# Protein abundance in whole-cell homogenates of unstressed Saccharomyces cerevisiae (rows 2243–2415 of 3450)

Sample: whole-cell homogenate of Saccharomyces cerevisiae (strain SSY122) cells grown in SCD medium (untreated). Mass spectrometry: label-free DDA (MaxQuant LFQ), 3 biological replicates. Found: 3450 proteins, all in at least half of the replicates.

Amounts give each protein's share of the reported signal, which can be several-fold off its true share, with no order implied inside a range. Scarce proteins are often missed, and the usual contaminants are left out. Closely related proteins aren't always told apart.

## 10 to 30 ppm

| Gene name | Protein name |
| --- | --- |
| ADD66 | Proteasome assembly chaperone 2 |
| ADP1 | Probable ATP-dependent permease |
| AGP1 | General amino acid permease AGP1 |
| AIM14 | Probable metalloreductase AIM14 |
| ALR1 | Magnesium transporter ALR1 |
| ANT1 | Peroxisomal adenine nucleotide transporter 1 |
| APM3 | AP-3 complex subunit mu |
| ARF3 | ADP-ribosylation factor 3 |
| ARH1 | Probable NADPH:adrenodoxin oxidoreductase, mitochondrial |
| ASK10 | Activator of SKN7 protein 10 |
| ATG33 | Autophagy-related protein 33 |
| AVL9 | Late secretory pathway protein AVL9 |
| BAT2 | Branched-chain-amino-acid aminotransferase, cytosolic |
| BCK1 | Serine/threonine-protein kinase BCK1/SLK1/SSP31 |
| BIK1 | Nuclear fusion protein BIK1 |
| BIM1 | Protein BIM1 |
| BLM10 | Proteasome activator BLM10 |
| BNA7 | Kynurenine formamidase |
| BRR2 | Pre-mRNA-splicing helicase BRR2 |
| BUD3 | Bud site selection protein 3 |
| BUG1 | Binder of USO1 and GRH1 protein 1 |
| CAB1 | Pantothenate kinase CAB1 |
| CAR2 | Ornithine aminotransferase |
| CBK1 | Serine/threonine-protein kinase CBK1 |
| CHS1 | Chitin synthase 1 |
| COA6 | Cytochrome c oxidase assembly factor 6 |
| COG1 | Conserved oligomeric Golgi complex subunit 1 |
| COX14 | Cytochrome c oxidase assembly protein COX14 |
| CST26 | 2-acyl-1-lysophosphatidylinositol acyltransferase |
| CTK1 | CTD kinase subunit alpha |
| CTT1 | Catalase T |
| CUZ1 | CDC48-associated ubiquitin-like/zinc finger protein 1 |
| CYT2 | Holocytochrome-c1 synthase |
| DAP2 | Dipeptidyl aminopeptidase B |
| DDP1 | Diphosphoinositol polyphosphate phosphohydrolase DDP1 |
| EAF3 | Chromatin modification-related protein EAF3 |
| ELP6 | Elongator complex protein 6 |
| EMA19 | Efficient mitochondria targeting-associated protein 19 |
| ENV9 | Probable oxidoreductase ENV9 |
| ERV1 | Mitochondrial FAD-linked sulfhydryl oxidase ERV1 |
| FAF1 | Protein FAF1 |
| FLC3 | Putative flavin carrier protein 3 |
| FMP10 | Uncharacterized mitochondrial membrane protein FMP10 |
| FPS1 | Glycerol uptake/efflux facilitator protein |
| GAT1 | Transcriptional regulatory protein GAT1 |
| GEA2 | ARF guanine-nucleotide exchange factor 2 |
| GPN3 | GPN-loop GTPase 3 |
| GRX6 | Monothiol glutaredoxin-6 |
| HAL5 | Serine/threonine-protein kinase HAL5 |
| HAT2 | Histone acetyltransferase type B subunit 2 |
| HEL2 | E3 ubiquitin-protein ligase HEL2 |
| HNM1 | Choline transporter |
| HPA3 | D-amino-acid N-acetyltransferase HPA3 |
| HSL1 | Probable serine/threonine-protein kinase HSL1 |
| HSL7 | Protein arginine N-methyltransferase HSL7 |
| IGO2 | mRNA stability protein IGO2 |
| INM1 | Inositol monophosphatase 1 |
| IST1 | Vacuolar protein sorting-associated protein IST1 |
| ITR1 | Myo-inositol transporter 1 |
| KRE5 | Killer toxin-resistance protein 5 |
| LSB5 | LAS seventeen-binding protein 5 |
| MCM2 | DNA replication licensing factor MCM2 |
| MCP2 | ABC1 family protein MCP2 |
| MDM1 | Structural protein MDM1 |
| MET12 | Methylenetetrahydrofolate reductase 1 |
| MGM1 | Dynamin-like GTPase MGM1, mitochondrial |
| MOG1 | Nuclear import protein MOG1 |
| MON2 | Protein MON2 |
| MPD1 | Protein disulfide-isomerase MPD1 |
| MRM1 | rRNA methyltransferase 1, mitochondrial |
| MRP10 | Small ribosomal subunit protein mS37 |
| MRP17 | Small ribosomal subunit protein bS6m |
| MRPL25 | Large ribosomal subunit protein mL59 |
| MRPL38 | Large ribosomal subunit protein uL14m |
| MRPL51 | Large ribosomal subunit protein mL43 |
| MRPS12 | Small ribosomal subunit protein uS12m |
| MSD1 | Aspartate--tRNA ligase, mitochondrial |
| MXR2 | Peptide methionine sulfoxide reductase 2 |
| MZM1 | Mitochondrial zinc maintenance protein 1, mitochondrial |
| NAT3 | N-terminal acetyltransferase B complex catalytic subunit NAT3 |
| NCR1 | NPC intracellular sterol transporter 1-related protein 1 |
| NCS2 | Cytoplasmic tRNA 2-thiolation protein 2 |
| NOP8 | 60S ribosome subunit biogenesis protein NOP8 |
| NPL4 | Nuclear protein localization protein 4 |
| OMS1 | Methyltransferase OMS1, mitochondrial |
| ORM1 | Protein ORM1 |
| OST6 | Dolichyl-diphosphooligosaccharide--protein glycosyltransferase subunit OST6 |
| OSW7 | Outer spore wall protein 7 |
| OTU1 | Ubiquitin thioesterase OTU1 |
| PBP2 | PAB1-binding protein 2 |
| PBS2 | MAP kinase kinase PBS2 |
| PDE2 | 3',5'-cyclic-nucleotide phosphodiesterase 2 |
| PDP3 | NuA3 HAT complex component PDP3 |
| PEX13 | Peroxisomal membrane protein PEX13 |
| PEX14 | Peroxisomal membrane protein PEX14 |
| PKR1 | V-type ATPase assembly factor PKR1 |
| PNG1 | Peptide-N(4)-(N-acetyl-beta-glucosaminyl)asparagine amidase |
| POA1 | ADP-ribose 1''-phosphate phosphatase |
| PPA2 | Inorganic pyrophosphatase, mitochondrial |
| PPH21 | Serine/threonine-protein phosphatase PP2A-1 catalytic subunit |
| PRP42 | U1 small nuclear ribonucleoprotein component PRP42 |
| PXP2 | Peroxisomal protein 2 |
| RAD3 | General transcription and DNA repair factor IIH helicase subunit XPD/RAD3 |
| RAD30 | DNA polymerase eta |
| RAD51 | DNA repair protein RAD51 |
| RBK1 | Ribokinase |
| RCM1 | 25S rRNA (cytosine(2278)-C(5))-methyltransferase |
| RCO1 | Transcriptional regulatory protein RCO1 |
| RGR1 | Mediator of RNA polymerase II transcription subunit 14 |
| RNA14 | mRNA 3'-end-processing protein RNA14 |
| RPB9 | DNA-directed RNA polymerase II subunit RPB9 |
| RQC1 | Ribosome quality control complex subunit 1 |
| RSC2 | Chromatin structure-remodeling complex subunit RSC2 |
| RTC5 | Restriction of telomere capping protein 5 |
| RTT103 | Regulator of Ty1 transposition protein 103 |
| SCT1 | Glycerol-3-phosphate O-acyltransferase 1 |
| SDS24 | Protein SDS24 |
| SEC3 | Exocyst complex component SEC3 |
| SHY1 | Cytochrome oxidase assembly protein SHY1 |
| SKG1 | Suppressor of lethality of KEX2 GAS1 double null mutant protein 1 |
| SKI6 | Exosome complex component SKI6 |
| SLG1 | Protein SLG1 |
| SMC1 | Structural maintenance of chromosomes protein 1 |
| SMD2 | Small nuclear ribonucleoprotein Sm D2 |
| SNA4 | Protein SNA4 |
| SNF2 | Transcription regulatory protein SNF2 |
| SNX3 | Sorting nexin-3 |
| SNX4 | Sorting nexin-4 |
| SOL1 | 6-phosphogluconolactonase-like protein 1 |
| SRB2 | Mediator of RNA polymerase II transcription subunit 20 |
| STV1 | V-type proton ATPase subunit a, Golgi isoform |
| TAF12 | SAGA complex/transcription factor TFIID complex subunit TAF12 |
| TAF4 | Transcription initiation factor TFIID subunit 4 |
| TAH11 | Cell division cycle protein CDT1 |
| TDH1 | Glyceraldehyde-3-phosphate dehydrogenase 1 |
| TFA1 | Transcription initiation factor IIE subunit alpha |
| TGL3 | Triacylglycerol lipase 3 |
| TNA1 | High-affinity nicotinic acid transporter |
| TOS7 | Uncharacterized membrane protein TOS7 |
| TPO1 | Polyamine transporter 1 |
| TRS65 | Trafficking protein particle complex II-specific subunit 65 |
| TYW3 | tRNA wybutosine-synthesizing protein 3 |
| UBP14 | Ubiquitin carboxyl-terminal hydrolase 14 |
| UBP2 | Ubiquitin carboxyl-terminal hydrolase 2 |
| UBX2 | UBX domain-containing protein 2 |
| UFD1 | Ubiquitin fusion degradation protein 1 |
| UFD4 | Ubiquitin fusion degradation protein 4 |
| UIP3 | ULP1-interacting protein 3 |
| ULS1 | ATP-dependent helicase ULS1 |
| UNG1 | Uracil-DNA glycosylase |
| URA8 | CTP synthase 2 |
| VPS5 | Vacuolar protein sorting-associated protein 5 |
| VTS1 | RNA-binding protein VTS1 |
| YBL055C | Deoxyribonuclease Tat-D |
| YBR053C | Uncharacterized protein YBR053C |
| YDL157C | Uncharacterized protein YDL157C, mitochondrial |
| YDR248C | Probable gluconokinase |
| YGL041W-A | Uncharacterized protein YGL041W-A, mitochondrial |
| YGR026W | Uncharacterized membrane protein YGR026W |
| YGR117C | Uncharacterized protein YGR117C |
| YGR266W | Uncharacterized protein YGR266W |
| YHR122W | MIP18 family protein YHR122W |
| YIP5 | Protein YIP5 |
| YKL100C | Probable intramembrane protease YKL100C |
| YLR361C-A | Uncharacterized protein YLR361C-A |
| YME2 | Mitochondrial escape protein 2 |
| YMR130W | Uncharacterized protein YMR130W |
| YMR310C | Putative methyltransferase YMR310C |
| YPL245W | Uncharacterized protein YPL245W |
| YPQ1 | Vacuolar lysine transporter YPQ1 |
| YPR098C | Uncharacterized mitochondrial outer membrane protein YPR098C |
| YTA7 | ATPase histone chaperone YTA7 |
| YVC1 | Calcium channel YVC1 |